## BNR1 (BNI1-related protein 1) in Saccharomyces cerevisiae

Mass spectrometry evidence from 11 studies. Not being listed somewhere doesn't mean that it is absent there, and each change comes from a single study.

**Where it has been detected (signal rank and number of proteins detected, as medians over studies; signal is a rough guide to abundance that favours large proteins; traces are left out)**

cultured cells	#2000 of 3200 (5 studies, 930 to 2200)

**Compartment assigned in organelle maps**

actin-associated	yeast cells

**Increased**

oleate vs glucose as carbon source — whole cells of Saccharomyces cerevisiae strain BY4741 — quantified only in oleate (n=4)

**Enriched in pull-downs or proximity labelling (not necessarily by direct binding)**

HA-PUB1 mutant N pull-down vs background control pull-down — anti-HA pull-downs from Saccharomyces cerevisiae cell lysates — 3.1x (n=5)
GFP-Atg11 pull-down vs GFP alone — anti-GFP pull-downs from phosphate-starved Saccharomyces cerevisiae cells — quantified only in Atg11 with Pho81 (n=4)

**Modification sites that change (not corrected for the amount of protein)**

S16 phosphorylation (P40450): nitrogen starvation vs exponential growth, wild type — Saccharomyces cerevisiae wild-type cells grown in synthetic dextrose complete medium — 1.5x lower (n=6)
S18 phosphorylation (P40450): starvation vs exponential growth — Saccharomyces cerevisiae BY4741 cells — 5.1x lower (n=2)
S689 phosphorylation (P40450): nitrogen starvation vs exponential growth, wild type — Saccharomyces cerevisiae wild-type cells grown in synthetic dextrose complete medium — 1.6x lower (n=6)